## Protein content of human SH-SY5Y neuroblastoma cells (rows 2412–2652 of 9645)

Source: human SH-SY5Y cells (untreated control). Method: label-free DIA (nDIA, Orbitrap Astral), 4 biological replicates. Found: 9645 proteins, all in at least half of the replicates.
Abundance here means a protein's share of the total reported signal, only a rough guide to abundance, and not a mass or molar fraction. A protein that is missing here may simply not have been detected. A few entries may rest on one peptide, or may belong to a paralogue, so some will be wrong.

{"gene": "CLPTM1L", "description": "Lipid scramblase CLPTM1L", "share (ppm)": 60}
{"gene": "WDR46", "description": "WD repeat-containing protein 46", "share (ppm)": 60}
{"gene": "CHMP5", "description": "Charged multivesicular body protein 5", "share (ppm)": 60}
{"gene": "TOGARAM2", "description": "TOG array regulator of axonemal microtubules protein 2", "share (ppm)": 60}
{"gene": "CSNK1A1", "description": "Casein kinase I isoform alpha", "share (ppm)": 60}
{"gene": "P3H2", "description": "Prolyl 3-hydroxylase 2", "share (ppm)": 60}
{"gene": "CMBL", "description": "Carboxymethylenebutenolidase homolog", "share (ppm)": 60}
{"gene": "PUM3", "description": "Pumilio homolog 3", "share (ppm)": 60}
{"gene": "MEAF6", "description": "Chromatin modification-related protein MEAF6", "share (ppm)": 60}
{"gene": "MRPL14", "description": "Large ribosomal subunit protein uL14m", "share (ppm)": 60}
{"gene": "TEX10", "description": "Testis-expressed protein 10", "share (ppm)": 60}
{"gene": "RNF2", "description": "E3 ubiquitin-protein ligase RING2", "share (ppm)": 60}
{"gene": "BRD4", "description": "Bromodomain-containing protein 4", "share (ppm)": 60}
{"gene": "GYG1", "description": "Glycogenin-1", "share (ppm)": 60}
{"gene": "PLRG1", "description": "Pleiotropic regulator 1", "share (ppm)": 60}
{"gene": "TMA16", "description": "Translation machinery-associated protein 16", "share (ppm)": 59}
{"gene": "DCTN4", "description": "Dynactin subunit 4", "share (ppm)": 59}
{"gene": "MAP1S", "description": "Microtubule-associated protein 1S", "share (ppm)": 59}
{"gene": "RAF1", "description": "RAF proto-oncogene serine/threonine-protein kinase", "share (ppm)": 59}
{"gene": "PDLIM4", "description": "PDZ and LIM domain protein 4", "share (ppm)": 59}
{"gene": "POP4", "description": "Ribonuclease P protein subunit p29", "share (ppm)": 59}
{"gene": "PLPBP", "description": "Pyridoxal phosphate homeostasis protein", "share (ppm)": 59}
{"gene": "MTA1", "description": "Metastasis-associated protein MTA1", "share (ppm)": 59}
{"gene": "KIFC1", "description": "Kinesin-like protein KIFC1", "share (ppm)": 59}
{"gene": "NUP54", "description": "Nucleoporin p54", "share (ppm)": 59}
{"gene": "EXOSC9", "description": "Exosome complex component RRP45", "share (ppm)": 59}
{"gene": "RTCA", "description": "RNA 3'-terminal phosphate cyclase", "share (ppm)": 59}
{"gene": "SMYD5", "description": "Protein-lysine N-trimethyltransferase SMYD5", "share (ppm)": 59}
{"gene": "GIGYF2", "description": "GRB10-interacting GYF protein 2", "share (ppm)": 59}
{"gene": "ATXN7L3B", "description": "Ataxin-7-like protein 3B", "share (ppm)": 59}
{"gene": "TIMM23", "description": "Mitochondrial import inner membrane translocase subunit Tim23", "share (ppm)": 59}
{"gene": "UTP3", "description": "Something about silencing protein 10", "share (ppm)": 59}
{"gene": "PFN3", "description": "Profilin-3", "share (ppm)": 59}
{"gene": "EPHX1", "description": "Epoxide hydrolase 1", "share (ppm)": 59}
{"gene": "KPNA5", "description": "Importin subunit alpha-6", "share (ppm)": 59}
{"gene": "PRPF38B", "description": "Pre-mRNA-splicing factor 38B", "share (ppm)": 59}
{"gene": "POLE3", "description": "DNA polymerase epsilon subunit 3", "share (ppm)": 59}
{"gene": "STX12", "description": "Syntaxin-12", "share (ppm)": 59}
{"gene": "PARN", "description": "Poly(A)-specific ribonuclease PARN", "share (ppm)": 59}
{"gene": "NOP14", "description": "Nucleolar protein 14", "share (ppm)": 59}
{"gene": "EIF2B2", "description": "Translation initiation factor eIF2B subunit beta", "share (ppm)": 59}
{"gene": "ARFGAP1", "description": "ADP-ribosylation factor GTPase-activating protein 1", "share (ppm)": 59}
{"gene": "COPS7A", "description": "COP9 signalosome complex subunit 7a", "share (ppm)": 59}
{"gene": "ROCK2", "description": "Rho-associated protein kinase 2", "share (ppm)": 59}
{"gene": "MRPS25", "description": "Small ribosomal subunit protein mS25", "share (ppm)": 59}
{"gene": "VIPAS39", "description": "Spermatogenesis-defective protein 39 homolog", "share (ppm)": 59}
{"gene": "MRPL2", "description": "Large ribosomal subunit protein uL2m", "share (ppm)": 59}
{"gene": "USP19", "description": "Ubiquitin carboxyl-terminal hydrolase 19", "share (ppm)": 58}
{"gene": "EXOC4", "description": "Exocyst complex component 4", "share (ppm)": 58}
{"gene": "BRD3", "description": "Bromodomain-containing protein 3", "share (ppm)": 58}
{"gene": "UBL5", "description": "Ubiquitin-like protein 5", "share (ppm)": 58}
{"gene": "P3H1", "description": "Prolyl 3-hydroxylase 1", "share (ppm)": 58}
{"gene": "TMEM70", "description": "Transmembrane protein 70, mitochondrial", "share (ppm)": 58}
{"gene": "RIDA", "description": "2-iminobutanoate/2-iminopropanoate deaminase", "share (ppm)": 58}
{"gene": "TAX1BP3", "description": "Tax1-binding protein 3", "share (ppm)": 58}
{"gene": "UBR7", "description": "Putative E3 ubiquitin-protein ligase UBR7", "share (ppm)": 58}
{"gene": "MAP2", "description": "Microtubule-associated protein 2", "share (ppm)": 58}
{"gene": "MORC2", "description": "ATPase MORC2", "share (ppm)": 58}
{"gene": "ELAVL4", "description": "ELAV-like protein 4", "share (ppm)": 58}
{"gene": "AP3B2", "description": "AP-3 complex subunit beta-2", "share (ppm)": 58}
{"gene": "ATP6V0C", "description": "V-type proton ATPase 16 kDa proteolipid subunit c", "share (ppm)": 58}
{"gene": "RETREG3", "description": "Reticulophagy regulator 3", "share (ppm)": 58}
{"gene": "SLC39A14", "description": "Metal cation symporter ZIP14", "share (ppm)": 58}
{"gene": "RFT1", "description": "Man(5)GlcNAc(2)-PP-dolichol translocation protein RFT1", "share (ppm)": 58}
{"gene": "EPB41", "description": "Protein 4.1", "share (ppm)": 58}
{"gene": "RABAC1", "description": "Prenylated Rab acceptor protein 1", "share (ppm)": 58}
{"gene": "DPP7", "description": "Dipeptidyl peptidase 2", "share (ppm)": 58}
{"gene": "MMS19", "description": "MMS19 nucleotide excision repair protein homolog", "share (ppm)": 58}
{"gene": "PLAA", "description": "Phospholipase A-2-activating protein", "share (ppm)": 58}
{"gene": "MRPS6", "description": "Small ribosomal subunit protein bS6m", "share (ppm)": 58}
{"gene": "MRPS15", "description": "Small ribosomal subunit protein uS15m", "share (ppm)": 58}
{"gene": "POLD2", "description": "DNA polymerase delta subunit 2", "share (ppm)": 58}
{"gene": "ACO1", "description": "Cytoplasmic aconitate hydratase", "share (ppm)": 58}
{"gene": "NOP53", "description": "Ribosome biogenesis protein NOP53", "share (ppm)": 58}
{"gene": "STAG3", "description": "Cohesin subunit SA-3", "share (ppm)": 58}
{"gene": "UTP4", "description": "U3 small nucleolar RNA-associated protein 4 homolog", "share (ppm)": 58}
{"gene": "DDX41", "description": "Probable ATP-dependent RNA helicase DDX41", "share (ppm)": 57}
{"gene": "RPRD2", "description": "Regulation of nuclear pre-mRNA domain-containing protein 2", "share (ppm)": 57}
{"gene": "CPS1", "description": "Carbamoyl-phosphate synthase [ammonia], mitochondrial", "share (ppm)": 57}
{"gene": "TSEN34", "description": "tRNA-splicing endonuclease subunit Sen34", "share (ppm)": 57}
{"gene": "BAZ1A", "description": "Bromodomain adjacent to zinc finger domain protein 1A", "share (ppm)": 57}
{"gene": "TFB2M", "description": "Dimethyladenosine transferase 2, mitochondrial", "share (ppm)": 57}
{"gene": "MAP7D1", "description": "MAP7 domain-containing protein 1", "share (ppm)": 57}
{"gene": "SRPRA", "description": "Signal recognition particle receptor subunit alpha", "share (ppm)": 57}
{"gene": "CMSS1", "description": "Protein CMSS1", "share (ppm)": 57}
{"gene": "FADS2", "description": "Acyl-CoA 6-desaturase", "share (ppm)": 57}
{"gene": "MCCC2", "description": "Methylcrotonoyl-CoA carboxylase beta chain, mitochondrial", "share (ppm)": 57}
{"gene": "SLC25A20", "description": "Mitochondrial carnitine/acylcarnitine carrier protein", "share (ppm)": 57}
{"gene": "CD2AP", "description": "CD2-associated protein", "share (ppm)": 57}
{"gene": "DIDO1", "description": "Death-inducer obliterator 1", "share (ppm)": 57}
{"gene": "KRT18", "description": "Keratin, type I cytoskeletal 18", "share (ppm)": 57}
{"gene": "EXOC7", "description": "Exocyst complex component 7", "share (ppm)": 57}
{"gene": "PLCG1", "description": "1-phosphatidylinositol 4,5-bisphosphate phosphodiesterase gamma-1", "share (ppm)": 57}
{"gene": "ALDH16A1", "description": "Aldehyde dehydrogenase family 16 member A1", "share (ppm)": 57}
{"gene": "GABBR1", "description": "Gamma-aminobutyric acid type B receptor subunit 1", "share (ppm)": 57}
{"gene": "ALDH6A1", "description": "Methylmalonate-semialdehyde/malonate-semialdehyde dehydrogenase [acylating], mitochondrial", "share (ppm)": 57}
{"gene": "TMEM214", "description": "Transmembrane protein 214", "share (ppm)": 57}
{"gene": "FN3KRP", "description": "Ketosamine-3-kinase", "share (ppm)": 57}
{"gene": "TCEA2", "description": "Transcription elongation factor A protein 2", "share (ppm)": 57}
{"gene": "PCBD1", "description": "Pterin-4-alpha-carbinolamine dehydratase", "share (ppm)": 57}
{"gene": "MYH11", "description": "Myosin-11", "share (ppm)": 57}
{"gene": "RPF1", "description": "Ribosome production factor 1", "share (ppm)": 57}
{"gene": "MRPS31", "description": "Small ribosomal subunit protein mS31", "share (ppm)": 57}
{"gene": "THEM6", "description": "Protein THEM6", "share (ppm)": 57}
{"gene": "NMD3", "description": "60S ribosomal export protein NMD3", "share (ppm)": 57}
{"gene": "TRIP12", "description": "E3 ubiquitin-protein ligase TRIP12", "share (ppm)": 57}
{"gene": "GEMIN6", "description": "Gem-associated protein 6", "share (ppm)": 57}
{"gene": "PHIP", "description": "PH-interacting protein", "share (ppm)": 56}
{"gene": "EDC3", "description": "Enhancer of mRNA-decapping protein 3", "share (ppm)": 56}
{"gene": "NIFK", "description": "MKI67 FHA domain-interacting nucleolar phosphoprotein", "share (ppm)": 56}
{"gene": "TBL2", "description": "Transducin beta-like protein 2", "share (ppm)": 56}
{"gene": "NDUFA6", "description": "NADH dehydrogenase [ubiquinone] 1 alpha subcomplex subunit 6", "share (ppm)": 56}
{"gene": "BAG2", "description": "BAG family molecular chaperone regulator 2", "share (ppm)": 56}
{"gene": "GTF2B", "description": "Transcription initiation factor IIB", "share (ppm)": 56}
{"gene": "RRAGD", "description": "Ras-related GTP-binding protein D", "share (ppm)": 56}
{"gene": "COMT", "description": "Catechol O-methyltransferase", "share (ppm)": 56}
{"gene": "GOLGA2", "description": "Golgin subfamily A member 2", "share (ppm)": 56}
{"gene": "FHOD1", "description": "FH1/FH2 domain-containing protein 1", "share (ppm)": 56}
{"gene": "DHX16", "description": "Pre-mRNA-splicing factor ATP-dependent RNA helicase DHX16", "share (ppm)": 56}
{"gene": "CHD8", "description": "Chromodomain-helicase-DNA-binding protein 8", "share (ppm)": 56}
{"gene": "PPAN", "description": "Suppressor of SWI4 1 homolog", "share (ppm)": 56}
{"gene": "TK1", "description": "Thymidine kinase, cytosolic", "share (ppm)": 56}
{"gene": "CPSF2", "description": "Cleavage and polyadenylation specificity factor subunit 2", "share (ppm)": 56}
{"gene": "TPP1", "description": "Tripeptidyl-peptidase 1", "share (ppm)": 56}
{"gene": "CDK16", "description": "Cyclin-dependent kinase 16", "share (ppm)": 56}
{"gene": "EXOSC1", "description": "Exosome complex component CSL4", "share (ppm)": 56}
{"gene": "MEPCE", "description": "7SK snRNA methylphosphate capping enzyme", "share (ppm)": 56}
{"gene": "TRMT6", "description": "tRNA (adenine(58)-N(1))-methyltransferase non-catalytic subunit TRM6", "share (ppm)": 56}
{"gene": "COX15", "description": "Heme A synthase COX15", "share (ppm)": 56}
{"gene": "MGME1", "description": "Mitochondrial genome maintenance exonuclease 1", "share (ppm)": 56}
{"gene": "UTP20", "description": "Small subunit processome component 20 homolog", "share (ppm)": 56}
{"gene": "RPP30", "description": "Ribonuclease P protein subunit p30", "share (ppm)": 56}
{"gene": "SOD2", "description": "Superoxide dismutase [Mn], mitochondrial", "share (ppm)": 56}
{"gene": "HMBS", "description": "Porphobilinogen deaminase", "share (ppm)": 56}
{"gene": "KRT1", "description": "Keratin, type II cytoskeletal 1", "share (ppm)": 56}
{"gene": "FOXRED1", "description": "FAD-dependent oxidoreductase domain-containing protein 1", "share (ppm)": 56}
{"gene": "ATP2B3", "description": "Plasma membrane calcium-transporting ATPase 3", "share (ppm)": 56}
{"gene": "RAB5B", "description": "Ras-related protein Rab-5B", "share (ppm)": 56}
{"gene": "PSME3IP1", "description": "PSME3-interacting protein", "share (ppm)": 56}
{"gene": "RBM12B", "description": "RNA-binding protein 12B", "share (ppm)": 56}
{"gene": "IGBP1", "description": "Immunoglobulin-binding protein 1", "share (ppm)": 56}
{"gene": "ADAMTS5", "description": "A disintegrin and metalloproteinase with thrombospondin motifs 5", "share (ppm)": 56}
{"gene": "OSBPL10", "description": "Oxysterol-binding protein-related protein 10", "share (ppm)": 56}
{"gene": "PTPN12", "description": "Tyrosine-protein phosphatase non-receptor type 12", "share (ppm)": 56}
{"gene": "RAB6D", "description": "Ras-related protein Rab-6D", "share (ppm)": 56}
{"gene": "ASPSCR1", "description": "Tether containing UBX domain for GLUT4", "share (ppm)": 56}
{"gene": "GALNT2", "description": "Polypeptide N-acetylgalactosaminyltransferase 2", "share (ppm)": 56}
{"gene": "GSK3B", "description": "Glycogen synthase kinase-3 beta", "share (ppm)": 55}
{"gene": "GGA2", "description": "ADP-ribosylation factor-binding protein GGA2", "share (ppm)": 55}
{"gene": "CWF19L1", "description": "CWF19-like protein 1", "share (ppm)": 55}
{"gene": "LARP4", "description": "La-related protein 4", "share (ppm)": 55}
{"gene": "HELLS", "description": "Lymphoid-specific helicase", "share (ppm)": 55}
{"gene": "TMED5", "description": "Transmembrane emp24 domain-containing protein 5", "share (ppm)": 55}
{"gene": "NBN", "description": "Nibrin", "share (ppm)": 55}
{"gene": "STMN2", "description": "Stathmin-2", "share (ppm)": 55}
{"gene": "SKIC3", "description": "Superkiller complex protein 3", "share (ppm)": 55}
{"gene": "VAV2", "description": "Guanine nucleotide exchange factor VAV2", "share (ppm)": 55}
{"gene": "FAM107B", "description": "Protein FAM107B", "share (ppm)": 55}
{"gene": "PTGFRN", "description": "Prostaglandin F2 receptor negative regulator", "share (ppm)": 55}
{"gene": "NDRG2", "description": "Protein NDRG2", "share (ppm)": 55}
{"gene": "TTC4", "description": "Tetratricopeptide repeat protein 4", "share (ppm)": 55}
{"gene": "PPM1F", "description": "Protein phosphatase 1F", "share (ppm)": 55}
{"gene": "UBE4A", "description": "Ubiquitin conjugation factor E4 A", "share (ppm)": 55}
{"gene": "AS3MT", "description": "Arsenite methyltransferase", "share (ppm)": 55}
{"gene": "ILK", "description": "Scaffold protein ILK", "share (ppm)": 55}
{"gene": "MRPL27", "description": "Large ribosomal subunit protein bL27m", "share (ppm)": 55}
{"gene": "KIF13B", "description": "Kinesin-like protein KIF13B", "share (ppm)": 55}
{"gene": "PELO", "description": "Protein pelota homolog", "share (ppm)": 55}
{"gene": "CDC42EP4", "description": "Cdc42 effector protein 4", "share (ppm)": 55}
{"gene": "TMEM258", "description": "Dolichyl-diphosphooligosaccharide--protein glycosyltransferase subunit TMEM258", "share (ppm)": 55}
{"gene": "CUL2", "description": "Cullin-2", "share (ppm)": 55}
{"gene": "CHRAC1", "description": "Chromatin accessibility complex protein 1", "share (ppm)": 55}
{"gene": "NUMB", "description": "Protein numb homolog", "share (ppm)": 55}
{"gene": "TRMT61A", "description": "tRNA (adenine(58)-N(1))-methyltransferase catalytic subunit TRMT61A", "share (ppm)": 55}
{"gene": "CUX1", "description": "Homeobox protein cut-like 1", "share (ppm)": 55}
{"gene": "EPN1", "description": "Epsin-1", "share (ppm)": 55}
{"gene": "LMCD1", "description": "LIM and cysteine-rich domains protein 1", "share (ppm)": 55}
{"gene": "POLR2F", "description": "DNA-directed RNA polymerases I, II, and III subunit RPABC2", "share (ppm)": 55}
{"gene": "CFAP20", "description": "Cilia- and flagella-associated protein 20", "share (ppm)": 55}
{"gene": "PREB", "description": "Guanine nucleotide-exchange factor SEC12", "share (ppm)": 55}
{"gene": "PALLD", "description": "Palladin", "share (ppm)": 55}
{"gene": "HPF1", "description": "Histone PARylation factor 1", "share (ppm)": 55}
{"gene": "CASP6", "description": "Caspase-6", "share (ppm)": 55}
{"gene": "SNX29", "description": "Sorting nexin-29", "share (ppm)": 55}
{"gene": "MBD3", "description": "Methyl-CpG-binding domain protein 3", "share (ppm)": 55}
{"gene": "MAP2K1", "description": "Dual specificity mitogen-activated protein kinase kinase 1", "share (ppm)": 55}
{"gene": "MPHOSPH10", "description": "U3 small nucleolar ribonucleoprotein protein MPP10", "share (ppm)": 55}
{"gene": "PPP1R18", "description": "Phostensin", "share (ppm)": 55}
{"gene": "SARM1", "description": "NAD(+) hydrolase SARM1", "share (ppm)": 55}
{"gene": "SPTLC1", "description": "Serine palmitoyltransferase 1", "share (ppm)": 55}
{"gene": "CHD1L", "description": "Chromodomain-helicase-DNA-binding protein 1-like", "share (ppm)": 55}
{"gene": "PAM16", "description": "Mitochondrial import inner membrane translocase subunit TIM16", "share (ppm)": 55}
{"gene": "RNASEH2C", "description": "Ribonuclease H2 subunit C", "share (ppm)": 54}
{"gene": "UXT", "description": "Protein UXT", "share (ppm)": 54}
{"gene": "EPS15", "description": "Epidermal growth factor receptor substrate 15", "share (ppm)": 54}
{"gene": "WDR26", "description": "WD repeat-containing protein 26", "share (ppm)": 54}
{"gene": "SNRNP27", "description": "U4/U6.U5 small nuclear ribonucleoprotein 27 kDa protein", "share (ppm)": 54}
{"gene": "DPF2", "description": "Zinc finger protein ubi-d4", "share (ppm)": 54}
{"gene": "DIP2B", "description": "Disco-interacting protein 2 homolog B", "share (ppm)": 54}
{"gene": "YIPF4", "description": "Protein YIPF4", "share (ppm)": 54}
{"gene": "MRPS9", "description": "Small ribosomal subunit protein uS9m", "share (ppm)": 54}
{"gene": "DOCK1", "description": "Dedicator of cytokinesis protein 1", "share (ppm)": 54}
{"gene": "MSRB2", "description": "Methionine-R-sulfoxide reductase B2, mitochondrial", "share (ppm)": 54}
{"gene": "EXOC8", "description": "Exocyst complex component 8", "share (ppm)": 54}
{"gene": "MLLT11", "description": "Protein AF1q", "share (ppm)": 54}
{"gene": "FRG1", "description": "Protein FRG1", "share (ppm)": 54}
{"gene": "SLC4A1AP", "description": "Kanadaptin", "share (ppm)": 54}
{"gene": "PCID2", "description": "PCI domain-containing protein 2", "share (ppm)": 54}
{"gene": "RPL36A", "description": "Large ribosomal subunit protein eL42", "share (ppm)": 54}
{"gene": "USP48", "description": "Ubiquitin carboxyl-terminal hydrolase 48", "share (ppm)": 54}
{"gene": "MRPL10", "description": "Large ribosomal subunit protein uL10m", "share (ppm)": 54}
{"gene": "WASH3P/WASH2P", "description": "Putative WAS protein family homolog 3", "share (ppm)": 54}
{"gene": "UTP11", "description": "Probable U3 small nucleolar RNA-associated protein 11", "share (ppm)": 54}
{"gene": "GIT1", "description": "ARF GTPase-activating protein GIT1", "share (ppm)": 54}
{"gene": "RIOX1", "description": "Ribosomal oxygenase 1", "share (ppm)": 54}
{"gene": "NUP188", "description": "Nucleoporin NUP188", "share (ppm)": 54}
{"gene": "ASH2L", "description": "Set1/Ash2 histone methyltransferase complex subunit ASH2", "share (ppm)": 54}
{"gene": "USP8", "description": "Ubiquitin carboxyl-terminal hydrolase 8", "share (ppm)": 53}
{"gene": "RGPD4", "description": "RanBP2-like and GRIP domain-containing protein 4", "share (ppm)": 53}
{"gene": "BET1", "description": "BET1 homolog", "share (ppm)": 53}
{"gene": "DCUN1D5", "description": "DCN1-like protein 5", "share (ppm)": 53}
{"gene": "HTRA2", "description": "Serine protease HTRA2, mitochondrial", "share (ppm)": 53}
{"gene": "PTK2", "description": "Focal adhesion kinase 1", "share (ppm)": 53}
{"gene": "PPP4R3A", "description": "Serine/threonine-protein phosphatase 4 regulatory subunit 3A", "share (ppm)": 53}
{"gene": "HSP90AB4P", "description": "Putative heat shock protein HSP 90-beta 4", "share (ppm)": 53}
{"gene": "ERCC6L", "description": "DNA excision repair protein ERCC-6-like", "share (ppm)": 53}
{"gene": "RUFY1", "description": "RUN and FYVE domain-containing protein 1", "share (ppm)": 53}
{"gene": "CDC27", "description": "Cell division cycle protein 27 homolog", "share (ppm)": 53}
{"gene": "TRNT1", "description": "CCA tRNA nucleotidyltransferase 1, mitochondrial", "share (ppm)": 53}
{"gene": "CYRIA", "description": "CYFIP-related Rac1 interactor A", "share (ppm)": 53}
{"gene": "RRBP1", "description": "Ribosome-binding protein 1", "share (ppm)": 53}
{"gene": "LYN", "description": "Tyrosine-protein kinase Lyn", "share (ppm)": 53}
{"gene": "WASF2", "description": "Actin-binding protein WASF2", "share (ppm)": 53}
{"gene": "RABIF", "description": "Guanine nucleotide exchange factor MSS4", "share (ppm)": 53}
{"gene": "DDX24", "description": "ATP-dependent RNA helicase DDX24", "share (ppm)": 53}
{"gene": "PLCB3", "description": "1-phosphatidylinositol 4,5-bisphosphate phosphodiesterase beta-3", "share (ppm)": 53}
{"gene": "ARL2BP", "description": "ADP-ribosylation factor-like protein 2-binding protein", "share (ppm)": 53}
{"gene": "USP9X", "description": "Ubiquitin carboxyl-terminal hydrolase 9X", "share (ppm)": 53}
{"gene": "TFIP11", "description": "Tuftelin-interacting protein 11", "share (ppm)": 53}
{"gene": "RAB8A", "description": "Ras-related protein Rab-8A", "share (ppm)": 53}
{"gene": "DYNC2H1", "description": "Cytoplasmic dynein 2 heavy chain 1", "share (ppm)": 53}